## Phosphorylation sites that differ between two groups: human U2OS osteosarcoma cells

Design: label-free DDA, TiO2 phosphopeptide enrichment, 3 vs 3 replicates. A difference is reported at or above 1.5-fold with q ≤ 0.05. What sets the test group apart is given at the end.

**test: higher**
DDX47 S14 [Q9H0S4]; 35x, 3/3 agree
PPM1G S183 [O15355]; 30x, 3/3 agree
SMC1A S358 [Q14683]; 29x, 3/3 agree
MDC1 T659 [Q14676]; 27x, 3/3 agree
GINS2 S182 [Q9Y248]; 22x, 3/3 agree
SF3B2 S289 [Q13435]; 21x, 3/3 agree
SMC1A S957 [Q14683]; 18x, 3/3 agree
PRKDC S3205 [P78527]; 14x, 3/3 agree
MDC1 S513 [Q14676]; 13x, 3/3 agree
RALY S295 [Q9UKM9]; 13x, 3/3 agree
TP53BP1 S834 [Q12888]; 12x, 3/3 agree
NBN S397 [O60934]; 12x, 3/3 agree
RFC1 S190 [P35251]; 12x, 3/3 agree
RBBP7 S3 [Q16576]; 12x, 3/3 agree
TP53BP1 T855 [Q12888]; 11x, 3/3 agree
ENSA S2 [O43768]; 10x, 3/3 agree
HMGA1 S9 [P17096]; 9.9x, 3/3 agree
FKBP4 S451 [Q02790]; 9.5x, 3/3 agree
HMGA1 S44 [P17096]; 9.5x, 3/3 agree
NBN S343 [O60934]; 8.9x, 3/3 agree
MCM6 S13 [Q14566]; 8.5x, 3/3 agree
PAFAH1B2 S2 [P68402]; 8.4x, 3/3 agree
MCM6 S762 [Q14566]; 8.4x, 3/3 agree
DHX9 S321 [Q08211]; 7.4x, 3/3 agree
EIF4EBP1 S112 [Q13541]; 7.3x, 3/3 agree
SMARCAD1 S79 [Q9H4L7]; 7x, 3/3 agree
PMS2 S603 [P54278]; 6.9x, 3/3 agree
UTP14A S453 [Q9BVJ6]; 6.6x, 3/3 agree
CBX3 S176 [Q13185]; 6.6x, 3/3 agree
MAGEA4 S89 [P43358]; 6.4x, 3/3 agree
TCOF1 S1410 [Q13428]; 6.1x, 3/3 agree
TP53BP1 S1068 [Q12888]; 6x, 3/3 agree
MAPK14 S2 [Q16539]; 5.9x, 3/3 agree
RAD51AP1 S120 [Q96B01]; 5.5x, 3/3 agree
CLSPN S720 [Q9HAW4]; 5.1x, 3/3 agree
TP53BP1 S999 [Q12888]; 5.1x, 3/3 agree
ATE1 S169 [O95260]; 5.1x, 3/3 agree
KRT18 S18 [P05783]; 5x, 2/2 agree
WDHD1 S367 [O75717]; 4.7x, 3/3 agree
UBE3A S218 [Q05086]; 4.6x, 3/3 agree
SLC4A1AP S658 [Q9BWU0]; 4.6x, 3/3 agree
TP53BP1 T1214 [Q12888]; 4.5x, 3/3 agree
OGFR S361 [Q9NZT2]; 4.3x, 3/3 agree
ZMYM4 S1071 [Q5VZL5]; 4.3x, 2/2 agree
ARID1A S1184 [O14497]; 4.1x, 3/3 agree
MAGED2 S265 [Q9UNF1]; 4.1x, 3/3 agree
ATM S1891 [Q13315]; 3.9x, 2/2 agree
SETX S956 [Q7Z333]; 3.8x, 3/3 agree
FTO S260 [Q9C0B1]; 3.8x, 3/3 agree
TP53BP1 S1002 [Q12888]; 3.8x, 3/3 agree
SMARCAD1 S152 [Q9H4L7]; 3.8x, 3/3 agree
MDC1 S485 [Q14676]; 3.6x, 3/3 agree
UGP2 S13 [Q16851]; 3.3x, 3/3 agree
TOP1 S10 [P11387]; 3.3x, 3/3 agree
FTO S256 [Q9C0B1]; 3.2x, 3/3 agree
TP53BP1 S831 [Q12888]; 3.2x, 3/3 agree
CRAMP1 S1268 [Q96RY5]; 3.2x, 3/3 agree
EIF3K S217 [Q9UBQ5]; 3.1x, 3/3 agree
RBBP8 S723 [Q99708]; 3.1x, 2/2 agree
PTMS S2 [P20962]; 3.1x, 3/3 agree
BCLAF1 S183 [Q9NYF8]; 3.1x, 3/3 agree
NELFE S51 [P18615]; 2.9x, 2/2 agree
CHEK1 S296 [O14757]; 2.9x, 3/3 agree
MAGEA4 S90 [P43358]; 2.8x, 3/3 agree
PRKDC S2612 [P78527]; 2.8x, 3/3 agree
UTP14A S445 [Q9BVJ6]; 2.8x, 3/3 agree
TP53BP1 S1317 [Q12888]; 2.8x, 3/3 agree
FUNDC2 S151 [Q9BWH2]; 2.6x, 3/3 agree
TP53BP1 S1216 [Q12888]; 2.6x, 3/3 agree
TRIM28 S473 [Q13263]; 2.6x, 3/3 agree
H1-1 S2 [Q02539]; 2.6x, 3/3 agree
SP100 S157 [P23497]; 2.5x, 3/3 agree
SYMPK S494 [Q92797]; 2.5x, 3/3 agree
TOPBP1 S888 [Q92547]; 2.5x, 3/3 agree
SCAF11 S608 [Q99590]; 2.5x, 3/3 agree
ZMYM4 S162 [Q5VZL5]; 2.4x, 3/3 agree
ANLN S658 [Q9NQW6]; 2.4x, 3/3 agree
CPSF4 S202 [O95639]; 2.4x, 2/2 agree
HUWE1 S1368 [Q7Z6Z7]; 2.4x, 3/3 agree
PTMS S5 [P20962]; 2.3x, 3/3 agree
SMARCAD1 S132 [Q9H4L7]; 2.3x, 3/3 agree
SMARCAD1 S146 [Q9H4L7]; 2.2x, 3/3 agree
TP53BP1 S580 [Q12888]; 2.2x, 3/3 agree
NCBP1 T21 [Q09161]; 2.2x, 3/3 agree
ZC3H18 S78 [Q86VM9]; 2.1x, 3/3 agree
RIF1 S1688 [Q5UIP0]; 2.1x, 3/3 agree
PSMD4 S256 [P55036]; 2.1x, 3/3 agree
DPF2 S244 [Q92785]; 2.1x, 3/3 agree
POLA1 S186 [P09884]; 2.1x, 3/3 agree
NCBP1 S22 [Q09161]; 2.1x, 3/3 agree
NCL S619 [P19338]; 2x, 3/3 agree
ATAD2 S1243 [Q6PL18]; 2x, 3/3 agree
HNRNPU S59 [Q00839]; 2x, 3/3 agree
ERF S187 and/or S190 [P50548]; 2x, 3/3 agree
CD2AP S458 [Q9Y5K6]; 1.9x, 3/3 agree
CPSF1 S766 [Q10570]; 1.9x, 3/3 agree
CWC25 S337 [Q9NXE8]; 1.8x, 3/3 agree
NCOA5 S381 [Q9HCD5]; 1.8x, 3/3 agree
DDX47 S9 [Q9H0S4]; 1.8x, 3/3 agree
PTMA S2 [P06454]; 1.7x, 3/3 agree
VAPB S158 [O95292]; 1.7x, 3/3 agree
FLYWCH2 S21 [Q96CP2]; 1.7x, 3/3 agree
ACTR8 S412 [Q9H981]; 1.5x, 3/3 agree

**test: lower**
SP100 S451 [P23497]; 7.5x, 3/3 agree
CDCA3 S209 [Q99618]; 7.2x, 3/3 agree
CDCA3 S199 [Q99618]; 7.2x, 3/3 agree
FANCD2 S1412 [Q9BXW9]; 5.5x, 2/2 agree
ACBD5 S196 [Q5T8D3]; 5.3x, 2/2 agree
ANLN T364 [Q9NQW6]; 5.2x, 3/3 agree
HMGA1 S36 [P17096]; 5.1x, 3/3 agree
INCENP S275 [Q9NQS7]; 4.8x, 3/3 agree
CBX5 S92 [P45973]; 4.7x, 2/2 agree
TPX2 S486 [Q9ULW0]; 4.7x, 3/3 agree
HMGA1 T53 [P17096]; 4.7x, 3/3 agree
RANBP2 T19 and/or S21 [P49792]; 4.6x, 3/3 agree
NCL T121 [P19338]; 4.6x, 3/3 agree
ANLN S182 [Q9NQW6]; 4.6x, 3/3 agree
TNKS1BP1 S1652 [Q9C0C2]; 4.5x, 2/2 agree
ANLN T194 [Q9NQW6]; 4.2x, 3/3 agree
DNTTIP2 S88 [Q5QJE6]; 3.6x, 3/3 agree
FTSJ3 S688 [Q8IY81]; 3.3x, 3/3 agree
RANBP2 S2270 [P49792]; 3.2x, 3/3 agree
VIM S459 [P08670]; 2.9x, 3/3 agree
AHNAK S41 [Q09666]; 2.8x, 3/3 agree
TCOF1 T310 [Q13428]; 2.8x, 3/3 agree
ANLN S927 [Q9NQW6]; 2.8x, 3/3 agree
THRAP3 T874 [Q9Y2W1]; 2.8x, 2/2 agree
ATP8A1 S29 [Q9Y2Q0]; 2.8x, 3/3 agree
TPR S2048 [P12270]; 2.8x, 3/3 agree
TP53BP1 S771 [Q12888]; 2.7x, 3/3 agree
DPF2 S142 [Q92785]; 2.6x, 2/2 agree
SMTN S729 [P53814]; 2.6x, 3/3 agree
MEF2D S231 [Q14814]; 2.6x, 3/3 agree
MCM4 S120 [P33991]; 2.5x, 3/3 agree
TPX2 T369 [Q9ULW0]; 2.5x, 2/2 agree
MTA2 T534 [O94776]; 2.5x, 3/3 agree
VIM S51 [P08670]; 2.4x, 3/3 agree
TCF12 S79 [Q99081]; 2.4x, 3/3 agree
SFPQ T226 [P23246]; 2.4x, 2/2 agree
NUCKS1 T179 [Q9H1E3]; 2.3x, 3/3 agree
WDHD1 S383 [O75717]; 2.3x, 3/3 agree
ARFIP1 S132 [P53367]; 2.2x, 3/3 agree
C1orf174 S189 [Q8IYL3]; 2.2x, 2/2 agree
MDC1 S780 [Q14676]; 2.2x, 3/3 agree
DBNL S232 [Q9UJU6]; 2.2x, 3/3 agree
LASP1 T104 [Q14847]; 2.2x, 3/3 agree
TP53BP1 S1101 [Q12888]; 2.2x, 3/3 agree
NCAPH T49 [Q15003]; 2.1x, 3/3 agree
RIF1 S2196 [Q5UIP0]; 2.1x, 3/3 agree
RRP1B T728 [Q14684]; 2.1x, 2/2 agree
H1-4 T18 [P10412]; 2.1x, 3/3 agree
PRRC2C T2673 [Q9Y520]; 2.1x, 3/3 agree
SLAIN2 S147 [Q9P270]; 2.1x, 2/2 agree
JUN S63 [P05412]; 2x, 3/3 agree
UBAP2L S416 [Q14157]; 2x, 3/3 agree
ELAVL1 S202 [Q15717]; 2x, 3/3 agree
NONO T450 [Q15233]; 2x, 3/3 agree
ISY1 S222 [Q9ULR0]; 1.9x, 3/3 agree
MPZL1 S210 [O95297]; 1.9x, 3/3 agree
PDS5A T1208 [Q29RF7]; 1.9x, 3/3 agree
U2SURP S67 [O15042]; 1.9x, 3/3 agree
HJURP S448 [Q8NCD3]; 1.9x, 3/3 agree
MTX3 S311 [Q5HYI7]; 1.9x, 3/3 agree
TCOF1 S156 [Q13428]; 1.9x, 3/3 agree
MAPK1IP1L S15 [Q8NDC0]; 1.9x, 3/3 agree
PHC3 S315 [Q8NDX5]; 1.8x, 3/3 agree
PRRC2C S779 [Q9Y520]; 1.8x, 3/3 agree
DNTTIP2 S117 [Q5QJE6]; 1.8x, 3/3 agree
RBM7 S137 [Q9Y580]; 1.8x, 3/3 agree
NUCKS1 S181 [Q9H1E3]; 1.8x, 3/3 agree
TP53BP1 S1094 [Q12888]; 1.7x, 3/3 agree
TPD52L2 S166 [O43399]; 1.7x, 3/3 agree
BCLAF1 S389 [Q9NYF8]; 1.7x, 3/3 agree
AKAP11 S433 [Q9UKA4]; 1.6x, 3/3 agree
JPT2 S97 [Q9H910]; 1.6x, 3/3 agree
NCOR2 T946 [Q9Y618]; 1.6x, 3/3 agree
BMS1 S552 [Q14692]; 1.6x, 3/3 agree
JUN S73 [P05412]; 1.5x, 3/3 agree
GATAD2A S340 [Q86YP4]; 1.5x, 3/3 agree
DKC1 S21 [O60832]; 1.5x, 3/3 agree
NCOR2 S1479 [Q9Y618]; 1.5x, 3/3 agree

What differed: ionizing irradiation vs untreated, urea lysis. Human U2OS osteosarcoma cells were exposed to ionizing radiation and compared with untreated cells, with proteins extracted in standard urea lysis buffer. Phosphopeptides were enriched on titanium dioxide and quantified label-free. Ionizing radiation causes DNA double-strand breaks, which activate the kinases ATM and DNA-PK. These kinases phosphorylate many repair and checkpoint proteins, and the checkpoint halts cells before mitosis. Radiation dose and time after irradiation are not stated.

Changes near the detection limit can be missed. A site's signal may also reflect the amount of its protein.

Among the sites that rise are known targets of the double-strand break response: SMC1A S957, nibrin S343 and S397, and several sites on MDC1 and TP53BP1. Most sites on mitotic and cell-division proteins such as anillin, TPX2, INCENP and CDCA3 fall, although anillin S658 rises. This fits fewer cells entering mitosis after checkpoint activation.